**Bordetella pertussis dapB – 4-hydroxy-tetrahydrodipicolinate reductase [Q9X6Y9]**

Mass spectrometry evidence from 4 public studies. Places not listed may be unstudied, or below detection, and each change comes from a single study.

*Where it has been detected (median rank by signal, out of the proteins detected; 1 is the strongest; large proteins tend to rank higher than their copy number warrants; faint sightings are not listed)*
- cultured cells: rank 970 of 1900 (2 studies, 680 to 1300)

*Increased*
- Bordetella pertussis Tohama I cultured in Steiner-Scholte medium; iron-depleted vs iron-replete medium, hfq mutant: 1.5-fold (n=4)

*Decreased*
- Bordetella pertussis Tohama I bacterial cells grown in Stainer-Scholte medium; JN1 rplN 5'-UTR mutant vs wild type: 2.8-fold (n=3)